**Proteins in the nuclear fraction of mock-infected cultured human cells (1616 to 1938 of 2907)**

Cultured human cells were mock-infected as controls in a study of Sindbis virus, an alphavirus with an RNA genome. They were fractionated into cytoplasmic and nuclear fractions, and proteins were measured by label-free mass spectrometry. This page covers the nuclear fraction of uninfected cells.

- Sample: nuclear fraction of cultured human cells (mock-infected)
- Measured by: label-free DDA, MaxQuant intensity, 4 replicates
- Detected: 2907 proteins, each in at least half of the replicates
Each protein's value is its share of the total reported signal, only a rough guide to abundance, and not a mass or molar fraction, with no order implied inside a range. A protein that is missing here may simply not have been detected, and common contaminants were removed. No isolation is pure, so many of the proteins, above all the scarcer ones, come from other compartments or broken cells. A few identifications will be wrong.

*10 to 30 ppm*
symbol	known_location
AARS1	cytoplasm and nucleus
ABLIM1	cytoplasm and cytoskeleton
ACADM	mitochondrion
ACADVL	mitochondrion
ACBD3	Golgi and mitochondrion
ADD2	cytoplasm and cytoskeleton
ADSL	
AFG3L2	mitochondrion
AIMP2	cytoplasm and cytosol
AIP	cytoplasm
ALDH7A1	cytoplasm and cytosol
ANAPC1	
ANP32A	nucleus and cytoplasm
ANP32E	cytoplasm and nucleus
AP2M1	cell membrane and membrane
AP3D1	cytoplasm and Golgi
APTX	nucleus and nucleoplasm
ARGLU1	nucleus and chromosome
ARID4B	nucleus and cytoplasm
ARL6IP4	nucleus and nucleolus
ARPC1A	cytoplasm and cytoskeleton
ARPC5	cytoplasm and cytoskeleton
ASCC3	nucleus and cytoplasm
ASF1A	nucleus and chromosome
ATP5MK	mitochondrion
ATP6V1E1/ATP6V1E2	apical cell membrane and cytoplasmic vesicle
ATRX	nucleus and chromosome
ATXN2	cytoplasm
BAG6	cytoplasm and cytosol
BAK1	mitochondrion
BCKDK	mitochondrion
BEND3	nucleus and nucleolus
BLM	nucleus
BLMH	cytoplasm and cytoplasmic granule
BOD1L1	chromosome
CAAP1	
CACNA1S	cell membrane and sarcolemma
CALD1	cytoplasm and cytoskeleton
CBX2	nucleus and chromosome
CC2D1A	cytoplasm and nucleus
CCDC59	nucleus
CCNY	cell membrane and nucleus
CDC42BPG	cytoplasm
CDCA5	nucleus and chromosome
CDCA7L	cytoplasm and nucleus
CDK2	cytoplasm and cytoskeleton
CDK9	nucleus and cytoplasm
CDKN2A	cytoplasm and nucleus
CDKN2AIP	nucleus and nucleoplasm
CELF2	nucleus and cytoplasm
CEP131	cytoplasm and cytoskeleton
CHCHD2/CHCHD2P9	nucleus and mitochondrion
CHID1	secreted and lysosome
CHMP4B	cytoplasm and cytosol
CHORDC1	
CLNS1A	cytoplasm and cytosol
CLPB	mitochondrion
CLPX	mitochondrion
CMSS1	
CNOT9	nucleus and cytoplasm
COPS8	cytoplasm and nucleus
CPVL	
CREB1	nucleus
CRKL	
CSRP2	nucleus
CUL1	
CYB5B	mitochondrion
CYFIP1	cytoplasm and perinuclear region
DACH1	nucleus
DAP3	mitochondrion
DCP1A	cytoplasm and p-body
DDRGK1	endoplasmic reticulum
DDT/DDTL	cytoplasm
DDX19A/DDX19B	cytoplasm and nucleus
DDX31	nucleus and nucleolus
DENR	cytoplasm
DHX29	cytoplasm
DHX35	
DIAPH1	cell membrane and cell projection
DLX2/DLX6/DLX1/…	nucleus
DNAJB11	endoplasmic reticulum
DNAJC3	endoplasmic reticulum
DOCK7	cell projection and axon
DPYSL2	cytoplasm and cytosol
DR1	nucleus
DSC2	cell membrane and cell junction
DSTN	
DTD1	nucleus and cytoplasm
DUT	nucleus and mitochondrion
DYNC2H1	cytoplasm and cytoskeleton
EBP	endoplasmic reticulum and nucleus
EEF1E1	cytoplasm and cytosol
EMC2	endoplasmic reticulum
ERCC2	nucleus and cytoplasm
ETFA	mitochondrion
EXOC6	cytoplasm and perinuclear region
EXOSC1	nucleus and nucleolus
FAF2	cytoplasm and lipid droplet
FAM169A	nucleus
FBXO28	chromosome and centromere
FDPS	cytoplasm
FLII	nucleus and cytoplasm
FOCAD	cell junction and focal adhesion
FSAF1	chromosome and nucleus
FSCN1	cytoplasm and cytosol
GCA	cytoplasm and cytoplasmic granule membrane
GIGYF2	
GIPC1	cytoplasm and membrane
GLRX3	cytoplasm and cytosol
GMFB	
GNA13	cell membrane and melanosome
GSPT1	
GSTP1	cytoplasm and mitochondrion
GTF2F2	nucleus
HARS1	cytoplasm
HAT1	nucleus and mitochondrion
HEXIM1	nucleus and cytoplasm
HMGCS1	cytoplasm
HOXA13	nucleus
HOXC13	nucleus
HSPA4L	cytoplasm and nucleus
IDE	cytoplasm and cytosol
IDH3A	mitochondrion
INTS14	nucleus
JPT1	nucleus and cytoplasm
KDM2B	nucleus and nucleolus
KIAA1671	
KIDINS220	membrane and late endosome
KIF14	nucleus and cytoplasm
KIF2C	cytoplasm and cytoskeleton
KPNA1	cytoplasm and nucleus
LAMC1	secreted and extracellular space
LAMTOR2	late endosome membrane and lysosome
LAMTOR5	lysosome and cytoplasm
LARP4B	cytoplasm and cytosol
LCOR	nucleus
LGALS3BP	secreted and extracellular space
LMAN2	endoplasmic reticulum and Golgi
LRPAP1	rough endoplasmic reticulum lumen and endoplasmic reticulum
LSM14B	cytoplasm and cytoplasmic ribonucleoprotein granule
MAP1LC3B/MAP1LC3B2	cytoplasmic vesicle and autophagosome membrane
MAPRE2	cytoplasm and cytoskeleton
MARK2	cell membrane and cytoplasm
MAT2A	
MAU2	nucleus and nucleoplasm
MBD2	nucleus and chromosome
MCAT	mitochondrion
MCTS1	cytoplasm
MED4	nucleus
MEPCE	nucleus
MORC2	nucleus and cytoplasm
MRGBP	nucleus
MRPL37	mitochondrion
MRPL45	mitochondrion
MRPS23	mitochondrion
MRPS28	mitochondrion
MRPS31	mitochondrion
MRPS34	mitochondrion
MRPS7	mitochondrion
MRPS9	mitochondrion
MSH6	nucleus and chromosome
MTCH1	mitochondrion
MYCBP	cytoplasm and nucleus
NAA50	cytoplasm and nucleus
NAMPT	nucleus and cytoplasm
NAP1L4	nucleus and cytoplasm
NCLN	endoplasmic reticulum
NCR3LG1	cell membrane
NDUFA4	mitochondrion
NDUFAF4	mitochondrion and membrane
NDUFB11	mitochondrion
NDUFB4	mitochondrion
NDUFS8	mitochondrion
NDUFV1	mitochondrion
NDUFV2	mitochondrion
NDUFV3	mitochondrion
NELFA	nucleus
NELFCD	nucleus
NELFE	nucleus and chromosome
NFIA	nucleus
NFYB	nucleus
NKTR	cell membrane
NKX2-4	nucleus
NOP9	
NRM	nucleus
NSMCE4A	nucleus and chromosome
NUDT16L1	nucleus
NUDT5	nucleus
NUSAP1	cytoplasm and nucleus
ORC2	nucleus
ORC4	nucleus
P3H3	endoplasmic reticulum
P4HA1	endoplasmic reticulum
PAG1	cell membrane
PALM	cell membrane and cell projection
PALM2AKAP2	apical cell membrane
PARD3	cytoplasm and endomembrane system
PAWR	cytoplasm and nucleus
PBX2	nucleus
PCGF1	nucleus
PCID2	cytoplasm and nucleus
PCNP	nucleus
PDHA1	mitochondrion
PDLIM5	postsynaptic density and presynapse
PFDN2	nucleus and cytoplasm
PHC1	nucleus
PHF2	nucleus and nucleolus
PHRF1	
PIBF1	cytoplasm and cytoskeleton
PKN2	cytoplasm and nucleus
PMPCB	mitochondrion
POLE3	nucleus
POLRMT	mitochondrion
POP7	nucleus and nucleolus
PPIL3	
PPM1G	cytoplasm and membrane
PPP2R5D	cytoplasm and nucleus
PRIM2	
PRKACA	cytoplasm and cell membrane
PRKAR2B	cytoplasm and cell membrane
PRKRA	cytoplasm and perinuclear region
PRPS1	
PSAT1	
PSMA2	cytoplasm and nucleus
PSMA3	cytoplasm and nucleus
PSMB2	cytoplasm and nucleus
PSMB3	cytoplasm and nucleus
PSMB6	cytoplasm and nucleus
PSMC1	cytoplasm and nucleus
PSMC6	cytoplasm and nucleus
PSMD12	
PSMD14	
PSMD3	
PSMD7	
PSMD8	
PTPRG	membrane
PWWP2A	nucleus
PYCR1	mitochondrion
RAB11B	recycling endosome membrane and cytoplasmic vesicle
RAB14	recycling endosome and early endosome membrane
RAD51	nucleus and cytoplasm
RAI1	cytoplasm and nucleus
RAVER1	nucleus and cytoplasm
RBM7	nucleus and nucleoplasm
RBX1	cytoplasm and nucleus
RPF1	nucleus and nucleolus
RPP30	nucleus and nucleolus
RREB1	nucleus
RRM1	cytoplasm
RYBP	nucleus and cytoplasm
S100A11	cytoplasm and nucleus
S100A13	cytoplasm and secreted
SAE1	nucleus
SAP130	nucleus
SARS1	cytoplasm and nucleus
SCAMP3	membrane
SCO2	mitochondrion
SDE2	nucleus and cytoplasm
SDHA	mitochondrion
SEC61A1	endoplasmic reticulum
SEC63	endoplasmic reticulum
SETD2	nucleus and chromosome
SHOC2	cytoplasm and nucleus
SLC12A2	basolateral cell membrane
SMAP	
SMARCA2	nucleus
SNIP1	nucleus
SNTB2	membrane and cytoplasmic vesicle
SPATS2	cytoplasm
SPECC1L	cytoplasm and cytoskeleton
SRM	
SRPK2	cytoplasm and nucleus
SSR1	endoplasmic reticulum
SSR3	endoplasmic reticulum
STAU2	cytoplasm and nucleus
STEEP1	cytoplasm and endoplasmic reticulum
SUDS3	nucleus
SUGP1	nucleus
SUGT1	cytoplasm and nucleus
SULT1A1/SULT1A2	cytoplasm
SUN2	nucleus and endosome membrane
SUPV3L1	nucleus and mitochondrion
SUV39H2	nucleus and chromosome
TAF6	nucleus
TAOK1	cytoplasm
TARS2	mitochondrion
TBCB	cytoplasm and cytoskeleton
TBL2	
TECR	endoplasmic reticulum
TENT4B	nucleus and nucleolus
TFAP4	nucleus
TFRC	cell membrane and melanosome
TIMM23/TIMM23B	mitochondrion
TMED10	endoplasmic reticulum and Golgi
TMED9	endoplasmic reticulum and Golgi
TMPRSS9	cell membrane
TOMM34	cytoplasm and mitochondrion
TPD52L2	
TRIM25	cytoplasm and stress granule
TSPYL1	nucleus and nucleolus
TTLL12	cytoplasm and midbody
TXNDC5	endoplasmic reticulum
UBE2A	late endosome and lysosome
UBE2D3/UBE2D2	cell membrane and endosome membrane
UBQLN1	cytoplasm and nucleus
UCHL5	cytoplasm and nucleus
UPF2	cytoplasm and perinuclear region
UQCRQ	mitochondrion
UTRN	postsynaptic cell membrane and cytoplasm
VAMP3	early endosome membrane and recycling endosome membrane
VAPB	endoplasmic reticulum
VPS35	cytoplasm and membrane
WAPL	nucleus and chromosome
WARS1	cytoplasm
WDR89	
YEATS4	nucleus
ZNF106	nucleus and nucleolus
ZNF281	nucleus
ZNF592	nucleus
ZNF622	cytoplasm and nucleus
ZNF644	nucleus
ZNF687	cytoplasm and nucleus
ZYX	cytoplasm and cytoskeleton